Protein content of unstressed rice (Oryza sativa cv. IR64) anthers just before anthesis (1 to 214 of 1719)

Anthers were dissected from the middle of flowering spikelets of the Indica rice cultivar IR64, grown under a normal day regime of 28–30°C, and harvested just before the flower opens. At this stage the anther holds nearly mature pollen and is about to release it. IR64 is considered moderately tolerant of heat during flowering. Proteins were identified by shotgun LC-MS/MS and are ranked by length-normalized spectral counts (NSAF).

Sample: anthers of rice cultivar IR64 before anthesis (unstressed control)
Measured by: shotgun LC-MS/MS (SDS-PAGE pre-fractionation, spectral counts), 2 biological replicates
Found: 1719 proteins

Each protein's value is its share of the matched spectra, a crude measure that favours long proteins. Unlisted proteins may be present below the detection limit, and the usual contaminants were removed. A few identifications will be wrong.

1. LOC_Os01g63270.1, alpha-glucan phosphorylast isozyme, putative, expressed  0.66%
2. ATPB, ATP synthase subunit beta, mitochondrial  0.51%
3. LOC_Os01g49190.1, ATP synthase, putative, expressed  0.5%
4. LOC_Os12g44350, actin, putative, expressed  0.47%
5. ACT1, Actin-1  0.47%
6. BIP1, Heat shock 70 kDa protein BIP1  0.42%
7. LOC_Os06g50300.1, heat shock protein, putative, expressed  0.4%
8. LOC_Os05g02520.1, cupin domain containing protein, expressed  0.4%
9. LOC_Os03g05770.1, peroxidase precursor, putative, expressed  0.39%
10. LOC_Os03g16860, DnaK family protein, putative, expressed  0.36%
11. LOC_Os02g02560.1, UTP--glucose-1-phosphate uridylyltransferase, putative, expressed  0.35%
12. LOC_Os01g74480.1, cupin domain containing protein, expressed  0.35%
13. DPE2, 4-alpha-glucanotransferase DPE2  0.34%
14. ACT2, Actin-2  0.34%
15. LOC_Os11g06390, actin, putative, expressed  0.33%
16. SPS1, Probable sucrose-phosphate synthase 1  0.33%
17. LOC_Os09g30418.1, heat shock protein, putative, expressed  0.32%
18. LOC_Os09g30412.1, heat shock protein, putative, expressed  0.32%
19. LOC_Os06g45120.1, ATP synthase, putative, expressed  0.31%
20. LOC_Os06g37180.1, ATP synthase, putative, expressed  0.31%
21. HSP81-1, Heat shock protein 81-1  0.31%
22. ENO1, Enolase  0.31%
23. HXK5, Hexokinase-5  0.31%
24. LOC_Os03g04410, aconitate hydratase protein, putative, expressed  0.31%
25. GF14F, 14-3-3-like protein GF14-F  0.3%
26. GF14D, 14-3-3-like protein GF14-D  0.3%
27. LOC_Os11g47760, DnaK family protein, putative, expressed  0.29%
28. ACT3, Actin-3  0.29%
29. LOC_Os06g35590.1, reticuline oxidase-like protein precursor, putative, expressed  0.28%
30. LOC_Os03g50480, phosphoglucomutase, putative, expressed  0.28%
31. LOC_Os03g14450, enolase, putative, expressed  0.28%
32. LOC_Os01g51380.1, ATP synthase, putative, expressed  0.28%
33. LOC_Os04g02820.1, elongation factor, putative, expressed  0.28%
34. LOC_Os03g60620, DnaK family protein, putative, expressed  0.27%
35. APX1, L-ascorbate peroxidase 1, cytosolic  0.27%
36. LOC_Os04g45290.1, glycosyl hydrolases, putative, expressed  0.27%
37. Os02g0718900, ADP,ATP carrier protein, mitochondrial  0.26%
38. LOC_Os10g21110, glycosyl hydrolase family 10 protein, putative, expressed  0.26%
39. LOC_Os05g38530.1, DnaK family protein, putative, expressed  0.26%
40. LOC_Os01g62290.1, DnaK family protein, putative, expressed  0.26%
41. LOC_Os01g73310.1, actin, putative, expressed  0.25%
42. FRK2, Fructokinase-2  0.25%
43. LOC_Os03g05730, cell division control protein 48 homolog E, putative, expressed  0.25%
44. LOC_Os02g07870.1, ATP synthase, putative, expressed  0.25%
45. Os01g0533400, Beta-galactosidase 1  0.25%
46. UAM1, UDP-arabinopyranose mutase 1  0.25%
47. GF14C, 14-3-3-like protein GF14-C  0.25%
48. Os11g0104900, Clathrin heavy chain 1  0.24%
49. LOC_Os10g30580, cell division control protein 48 homolog E, putative, expressed  0.24%
50. LOC_Os11g19160, beta-D-xylosidase, putative, expressed  0.24%
51. LOC_Os06g30310.1, alpha-glucan water dikinase, chloroplast precursor, putative, expressed  0.24%
52. SUS2, Sucrose synthase 2  0.23%
53. RINO2, Inositol-3-phosphate synthase 1  0.23%
54. LOC_Os09g08910.1, ATP synthase, putative, expressed  0.23%
55. LOC_Os10g32550, T-complex protein, putative, expressed  0.23%
56. LOC_Os03g53790, periplasmic beta-glucosidase precursor, putative, expressed  0.23%
57. GAPC2, Glyceraldehyde-3-phosphate dehydrogenase 2, cytosolic  0.23%
58. LOC_Os02g07260.2, phosphoglycerate kinase protein, putative, expressed  0.22%
59. LOC_Os05g09440.1, NADP-dependent malic enzyme, chloroplast precursor, putative, expressed  0.22%
60. UAM3, UDP-arabinopyranose mutase 3  0.22%
61. LOC_Os09g31486.1, DnaK family protein, putative, expressed  0.22%
62. Os12g0623900, 5-methyltetrahydropteroyltriglutamate--homocysteine methyltransferase 1  0.22%
63. TUBB7, Tubulin beta-7 chain  0.22%
64. Os12g0624000, 5-methyltetrahydropteroyltriglutamate--homocysteine methyltransferase 2  0.22%
65. TUBB3, Tubulin beta-3 chain  0.22%
66. GAPC3, Glyceraldehyde-3-phosphate dehydrogenase 3, cytosolic  0.21%
67. CLPC1, Chaperone protein ClpC1, chloroplastic  0.21%
68. Os06g0701100, Eukaryotic initiation factor 4A-1  0.21%
69. TUBB8, Tubulin beta-8 chain  0.21%
70. TUBB6, Tubulin beta-6 chain  0.21%
71. TUBB4, Tubulin beta-4 chain  0.21%
72. LOC_Os02g01590.1, glycosyl hydrolases, putative, expressed  0.21%
73. LOC_Os02g10070.1, citrate synthase, putative, expressed  0.21%
74. GF14A, 14-3-3-like protein GF14-A  0.21%
75. Os02g0218200, Aminopeptidase M1-A  0.21%
76. Os08g0191100, Putative aconitate hydratase, cytoplasmic  0.2%
77. LOC_Os09g38030.1, UTP--glucose-1-phosphate uridylyltransferase, putative, expressed  0.2%
78. TUBB1, Tubulin beta-1 chain  0.2%
79. LOC_Os04g37460.1, glutamate decarboxylase, putative, expressed  0.2%
80. LOC_Os03g04970, T-complex protein, putative, expressed  0.2%
81. LOC_Os03g51080, glutamate decarboxylase, putative, expressed  0.2%
82. LOC_Os02g50770.1, peroxidase precursor, putative, expressed  0.2%
83. LOC_Os01g46610.1, dehydrogenase, putative, expressed  0.19%
84. LOC_Os03g50540, 2Fe-2S iron-sulfur cluster binding domain containing protein, expressed  0.19%
85. ACC2, Acetyl-CoA carboxylase 2  0.19%
86. LOC_Os01g60080.1, monocopper oxidase, putative, expressed  0.19%
87. EXPB1a, Expansin-B1  0.18%
88. LOC_Os05g07880.2, phospholipase D, putative, expressed  0.18%
89. LOC_Os07g49520.1, 2-oxoglutarate dehydrogenase E1 component, mitochondrial precursor, putative, expressed  0.18%
90. LOC_Os03g11410, mitochondrial-processing peptidase subunit, mitochondrial precursor, putative, expressed  0.18%
91. LOC_Os02g49720.3, aldehyde dehydrogenase, putative, expressed  0.18%
92. LOC_Os01g60190.1, 2,3-bisphosphoglycerate-independent phosphoglycerate mutase, putative, expressed  0.18%
93. LOC_Os04g32020.1, 2-oxoglutarate dehydrogenase E1 component, mitochondrial precursor, putative, expressed  0.18%
94. Os10g0330600, Beta-galactosidase 13  0.18%
95. LOC_Os11g43640, retrotransposon protein, putative, unclassified, expressed  0.18%
96. GF14B, 14-3-3-like protein GF14-B  0.18%
97. Os02g0739600, Pyruvate dehydrogenase E1 component subunit alpha-1, mitochondrial  0.18%
98. LOC_Os11g33240, citrate synthase, putative, expressed  0.18%
99. LOC_Os09g29490.1, peroxidase precursor, putative, expressed  0.17%
100. LOC_Os02g53420.1, DnaK family protein, putative, expressed  0.17%
101. KAO, Ent-kaurenoic acid oxidase  0.17%
102. LOC_Os03g16900, rab GDP dissociation inhibitor alpha, putative, expressed  0.17%
103. LOC_Os05g23620.2, cytochrome c1-1, heme protein, mitochondrial precursor, putative, expressed  0.17%
104. Os01g0760600, Aspartate aminotransferase, cytoplasmic  0.16%
105. LOC_Os06g11800.1, annexin, putative, expressed  0.16%
106. ACT7, Actin-7  0.16%
107. NDKR, Nucleoside diphosphate kinase 1  0.16%
108. LOC_Os01g46070.1, lactate/malate dehydrogenase, putative, expressed  0.16%
109. APX2, L-ascorbate peroxidase 2, cytosolic  0.16%
110. VLN2, Villin-2  0.16%
111. LOC_Os02g36974.1, 14-3-3 protein, putative, expressed  0.16%
112. LOC_Os03g16920, DnaK family protein, putative, expressed  0.16%
113. LOC_Os05g25550.1, E1-E2 ATPase domain containing protein, expressed  0.15%
114. Os06g0256500, Glucose-6-phosphate isomerase, cytosolic B  0.15%
115. LOC_Os01g09560.1, mitochondrial-processing peptidase subunit alpha, mitochondrial precursor, putative, expressed  0.15%
116. CPS1, Ent-copalyl diphosphate synthase 1, chloroplastic  0.15%
117. Os10g0478200, Malate dehydrogenase, cytoplasmic  0.15%
118. Os09g0539200, Beta-galactosidase 12  0.15%
119. PDIL1-1, Protein disulfide isomerase-like 1-1  0.15%
120. FBA1, Fructose-bisphosphate aldolase 1, cytoplasmic  0.15%
121. LOC_Os01g70960.1, cytochrome c1-1, heme protein, mitochondrial precursor, putative, expressed  0.15%
122. LOC_Os11g20384, SacI homology domain containing protein, expressed  0.15%
123. Os08g0398700, Aminopeptidase M1-B  0.14%
124. LOC_Os07g08330.1, ribosomal protein L4, putative, expressed  0.14%
125. LOC_Os02g51750.1, annexin, putative, expressed  0.14%
126. LOC_Os07g47290.1, xylose isomerase, putative, expressed  0.14%
127. LOC_Os07g09060.1, aldehyde dehydrogenase, putative, expressed  0.14%
128. LOC_Os01g22520.2, dihydrolipoyl dehydrogenase 1, mitochondrial precursor, putative, expressed  0.14%
129. Os06g0628500, Putative beta-galactosidase 10  0.14%
130. LOC_Os05g40420.1, 2,3-bisphosphoglycerate-independent phosphoglycerate mutase, putative, expressed  0.14%
131. LOC_Os04g32950.2, calreticulin precursor protein, putative, expressed  0.14%
132. LOC_Os12g32986, heat shock protein, putative, expressed  0.14%
133. LOC_Os06g02380.1, T-complex protein, putative, expressed  0.14%
134. LOC_Os09g25390.1, phospholipase D, putative, expressed  0.14%
135. LOC_Os07g40740.1, heparanase-like protein precursor, putative, expressed  0.14%
136. LOC_Os06g46770.1, ubiquitin family protein, putative, expressed  0.14%
137. GAPC1, Glyceraldehyde-3-phosphate dehydrogenase 1, cytosolic  0.14%
138. LOC_Os03g63410, elongation factor Tu, putative, expressed  0.14%
139. LOC_Os02g48110.1, DnaK family protein, putative, expressed  0.14%
140. LOC_Os08g23740.1, OsSub55 - Putative Subtilisin homologue, expressed  0.14%
141. LOC_Os03g64210, T-complex protein, putative, expressed  0.14%
142. GLN1-1, Glutamine synthetase cytosolic isozyme 1-1  0.14%
143. P5CS1, Delta-1-pyrroline-5-carboxylate synthase 1  0.13%
144. LOC_Os01g69240.1, CBS domain containing membrane protein, putative, expressed  0.13%
145. LOC_Os02g41590.1, kinase, pfkB family, putative, expressed  0.13%
146. GH3.8, Indole-3-acetic acid-amido synthetase GH3.8  0.13%
147. CLPB2, Chaperone protein ClpB2, chloroplastic  0.13%
148. LOC_Os06g04270.1, transketolase, chloroplast precursor, putative, expressed  0.13%
149. CLPC2, Chaperone protein ClpC2, chloroplastic  0.13%
150. HXK6, Hexokinase-6  0.13%
151. LOC_Os11g26850, erythronate-4-phosphate dehydrogenase, putative, expressed  0.13%
152. GWD3, Phosphoglucan, water dikinase, chloroplastic  0.13%
153. MFP, Peroxisomal fatty acid beta-oxidation multifunctional protein  0.13%
154. Os03g0776000, Glucose-6-phosphate isomerase, cytosolic A  0.13%
155. Os09g0362500, Aminopeptidase M1-C  0.13%
156. LOC_Os06g45710.1, phosphoglycerate kinase protein, putative, expressed  0.13%
157. G6PGH1, 6-phosphogluconate dehydrogenase, decarboxylating 1  0.13%
158. LOC_Os06g04510.1, enolase, putative, expressed  0.13%
159. LOC_Os02g32660.1, 1,4-alpha-glucan-branching enzyme, chloroplast precursor, putative, expressed  0.12%
160. LOC_Os09g23899.1, pollen allergen Cyn d 23, putative, expressed  0.12%
161. LOC_Os07g07410.2, oxidoreductase, 2OG-Fe oxygenase family protein, putative, expressed  0.12%
162. LOC_Os02g32350.1, TUDOR protein with multiple SNc domains, putative, expressed  0.12%
163. LOC_Os01g16030.3, ADP-ribosylation factor, putative, expressed  0.12%
164. LOC_Os02g55420.1, aminotransferase, classes I and II, domain containing protein, expressed  0.12%
165. FBA3, Fructose-bisphosphate aldolase 3, cytoplasmic  0.12%
166. LOC_Os03g59590, ATP/GTP/Ca++ binding protein, putative, expressed  0.12%
167. Os02g0621700, Succinate--CoA ligase [ADP-forming] subunit beta, mitochondrial  0.12%
168. ASA1, Anthranilate synthase alpha subunit 1, chloroplastic  0.12%
169. LOC_Os12g44150.1, plasma membrane ATPase, putative, expressed  0.12%
170. WAXY, Granule-bound starch synthase 1, chloroplastic/amyloplastic  0.12%
171. LOC_Os05g51530.2, vacuolar ATP synthase subunit C, putative, expressed  0.12%
172. LOC_Os08g27840.1, phosphoenolpyruvate carboxylase, putative, expressed  0.12%
173. FOR1, Polygalacturonase inhibitor 1  0.12%
174. LOC_Os10g10244, alanyl-tRNA synthetase, putative, expressed  0.12%
175. LOC_Os07g22720.2, 2-oxo acid dehydrogenases acyltransferase domain containing protein, expressed  0.12%
176. GSTF2, Probable glutathione S-transferase GSTF2  0.12%
177. LOC_Os10g17280, ATP synthase gamma chain, putative, expressed  0.12%
178. LOC_Os01g08560.2, DnaK family protein, putative, expressed  0.12%
179. LOC_Os02g01280.1, T-complex protein, putative, expressed  0.12%
180. LOC_Os12g04440, 2-isopropylmalate synthase B, putative, expressed  0.12%
181. LOC_Os02g02890.1, peptidyl-prolyl cis-trans isomerase, putative, expressed  0.12%
182. Os07g0614500, Elongation factor 1-delta 1  0.11%
183. LOC_Os10g21266.1, ATP synthase subunit beta, putative, expressed  0.11%
184. OSL2, Gamma-aminobutyrate transaminase 1, mitochondrial  0.11%
185. LOC_Os06g49480.2, peptidyl-prolyl cis-trans isomerase, putative, expressed  0.11%
186. LOC_Os05g36290.1, actin, putative, expressed  0.11%
187. LOC_Os02g03860.1, mitochondrial ATP synthase precursor, putative, expressed  0.11%
188. SUS1, Sucrose synthase 1  0.11%
189. LOC_Os02g10640.1, 26S protease regulatory subunit, putative, expressed  0.11%
190. LOC_Os05g41640.1, phosphoglycerate kinase protein, putative, expressed  0.11%
191. LOC_Os04g16740.1, ATP synthase subunit alpha, putative, expressed  0.11%
192. Os08g0218700, Uncharacterized protein Os08g0218700/LOC_Os08g12160  0.11%
193. LOC_Os02g01500.1, 2-oxo acid dehydrogenases acyltransferase domain containing protein, expressed  0.11%
194. LOC_Os09g21370.1, cysteine proteinase EP-B 1 precursor, putative, expressed  0.11%
195. LOC_Os01g70170.1, transaldolase, putative, expressed  0.11%
196. LOC_Os04g28180.1, ribosomal protein, putative, expressed  0.11%
197. Os03g0711500, Coatomer subunit alpha-2  0.11%
198. LOC_Os09g07830.1, acetyl-CoA acetyltransferase, cytosolic, putative, expressed  0.11%
199. Os02g0794700, Leucine aminopeptidase 2, chloroplastic  0.11%
200. CATB, Catalase isozyme B  0.11%
201. LOC_Os05g06750.1, dihydrolipoyl dehydrogenase, mitochondrial precursor, putative, expressed  0.11%
202. REPA, Cysteine endopeptidase RepA  0.11%
203. Os11g0148500, Pyruvate kinase 1, cytosolic  0.11%
204. LOC_Os07g23880.1, glycosyl hydrolase, family 31, putative, expressed  0.11%
205. Os09g0127800, Coatomer subunit alpha-3  0.11%
206. LOC_Os06g35320.1, polygalacturonase, putative, expressed  0.11%
207. LOC_Os06g01630.3, 2-oxo acid dehydrogenases acyltransferase domain containing protein, expressed  0.11%
208. LOC_Os03g38000, 40S ribosomal protein S3-1, putative, expressed  0.11%
209. LOC_Os11g01510, ubiquitin-activating enzyme, putative, expressed  0.11%
210. LOC_Os03g02260, DnaK family protein, putative, expressed  0.11%
211. LOC_Os04g01740.1, heat shock protein, putative, expressed  0.11%
212. Os09g0509200, Pyruvate dehydrogenase E1 component subunit beta-2, mitochondrial  0.11%
213. LOC_Os02g26290.1, fasciclin-like arabinogalactan protein 8 precursor, putative, expressed  0.11%
214. CRO1, Calreticulin  0.1%

Starch and sugar metabolism is prominent, with alpha-glucan phosphorylase at the top alongside DPE2, sucrose-phosphate synthase 1, UGPase and phosphoglucomutase, in line with the starch-filled pollen grains of rice just before anthesis. Mitochondrial ATP synthase subunits and chaperones such as BiP, cytosolic HSP70 and HSP90 are also among the most abundant, even without heat stress. Values are spectral counts normalized to protein length and expressed as shares of the total (NSAF), so they show relative rather than absolute amounts.